PA3691 DUF4398 domain-containing protein, Pseudomonas aeruginosa

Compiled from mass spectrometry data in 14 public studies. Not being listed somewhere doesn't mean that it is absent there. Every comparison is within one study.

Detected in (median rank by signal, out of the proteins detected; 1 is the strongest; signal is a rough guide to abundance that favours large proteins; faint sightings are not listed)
cultured cells — no. 440 of 2800 (9 studies, middle half 400 to 680)
cultured cells (Pseudomonas aeruginosa with Pseudomonas phage WCHPA-P1) — no. 580 of 3400 (1 study)
cultured cells (Pseudomonas aeruginosa with Pseudomonas phage phiKZ) — no. 1200 of 3000 (2 studies, 1000 to 1400)

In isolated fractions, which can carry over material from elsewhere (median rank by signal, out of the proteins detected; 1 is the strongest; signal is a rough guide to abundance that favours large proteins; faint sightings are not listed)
cultured cells, membranes — no. 51 of 430 (1 study)
cultured cells, extracellular vesicles — no. 180 of 1500 (2 studies, 100 to 260)
cultured cells, culture medium — no. 140 of 590 (1 study)

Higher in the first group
Pseudomonas aeruginosa clinical isolate LESB58 grown in cation-adjusted Mueller-Hinton broth; hydrogen peroxide (2 h) vs untreated 2 h control: 2.9x (n=4)
Pseudomonas aeruginosa clinical isolate LESB58 grown in cation-adjusted Mueller-Hinton broth; carbenicillin (4 h) vs untreated 4 h control: 6.5x (n=4)
Pseudomonas aeruginosa clinical isolate LESlike1 grown in cation-adjusted Mueller-Hinton broth; hydrogen peroxide (2 h) vs untreated 2 h control: 1.7x (n=4)
Pseudomonas aeruginosa PAO1 cells; 10 µM D3 vs DMSO: 1.6x (n=4)